## Glycine max 40S ribosomal protein S24 (GLYMA_20G228100) [I1NIT7]

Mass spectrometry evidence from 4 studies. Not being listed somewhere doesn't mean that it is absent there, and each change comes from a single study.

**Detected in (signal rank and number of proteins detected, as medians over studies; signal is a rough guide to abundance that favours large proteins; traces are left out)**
- tofu [no. 250 of 1300 (1 study)]
- leaf [no. 710 of 7200 (1 study)]
- root [no. 690 of 5500 (1 study)]
- radicle [no. 540 of 3100 (1 study)]
- miso (microbial community with Glycine max) [no. 600 of 1200 (1 study)]